== Mothers against decapentaplegic homolog (SMAD2), Sus scrofa ==

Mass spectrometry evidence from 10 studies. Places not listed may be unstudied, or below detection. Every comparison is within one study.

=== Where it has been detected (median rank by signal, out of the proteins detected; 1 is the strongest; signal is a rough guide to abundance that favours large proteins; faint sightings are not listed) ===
• oocytes [rank 310 of 1700 (1 study)]
• pancreas [rank 1700 of 6900 (1 study)]
• IPEC-J2 cells [rank 1400 of 2000 (1 study)]
• pancreatic ductal organoids [rank 2800 of 8300 (1 study)]
• pituitary gland [rank 2600 of 6400 (1 study)]
• granulosa cells [rank 2100 of 3700 (2 studies, 1900 to 2300)]
• lung [rank 2800 of 4600 (1 study)]
• left atrium [rank 3200 of 5200 (1 study)]
• liver [rank 3400 of 5600 (1 study)]
• left ventricle [rank 3300 of 5000 (1 study)]
• right ventricle [rank 3400 of 5000 (1 study)]
• right atrium [rank 3500 of 5200 (1 study)]